Drosophila melanogaster Gk2 – Glycerol kinase

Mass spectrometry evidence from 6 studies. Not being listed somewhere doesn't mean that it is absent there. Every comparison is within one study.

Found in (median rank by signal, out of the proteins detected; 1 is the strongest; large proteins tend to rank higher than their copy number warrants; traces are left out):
- midgut — no. 980 of 1400 (1 study)
- head — no. 2000 of 5100 (2 studies, 1800 to 2100)
- prepupa — no. 2700 of 6900 (1 study)
- larva — no. 2400 of 5100 (2 studies, 2000 to 2700)

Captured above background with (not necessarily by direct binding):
- Golgi Mgat2-TurboID vs lacZ without TurboID [NeutrAvidin pull-downs of biotinylated proteins from fat body of non-ablated Drosophila melanogaster larvae, sampled at the 6 h time point]: 4.2x (n=3)